# 10-Pentadecenoic acid

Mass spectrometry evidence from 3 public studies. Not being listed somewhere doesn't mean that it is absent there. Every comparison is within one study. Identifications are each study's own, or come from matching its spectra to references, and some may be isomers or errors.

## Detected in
  head (Drosophila melanogaster)	1 study
  feces (Mus musculus)	1 study

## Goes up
  anaerobic liquid cultures of Fusobacterium nucleatum (cells and medium) | 48 h vs 6 h of growth in Mega medium | 21-fold (n=3)